SAUSA300_0289 (TIGR01741 family protein), Staphylococcus aureus

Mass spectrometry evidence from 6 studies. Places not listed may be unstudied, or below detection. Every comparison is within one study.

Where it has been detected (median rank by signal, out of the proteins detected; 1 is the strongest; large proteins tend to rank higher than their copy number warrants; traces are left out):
- cultured cells; no. 630 of 1500 (5 studies, 500 to 900)

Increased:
- cefazolin (16 µg/mL) vs untreated [Staphylococcus aureus USA300 JE2 cultures in BHI broth]: 2.6x (n=3)

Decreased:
- growth in milk vs growth on bovine serum [Staphylococcus aureus JE2 (MRSA) cultures grown on agar]: 1.7x (n=5)

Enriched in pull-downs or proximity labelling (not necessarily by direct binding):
- 6 µM L15 probe vs DMSO [Staphylococcus aureus USA300 Lac (JE2) cells, UV-irradiated, biotin-clicked and streptavidin-enriched]: 2.1x (n=4)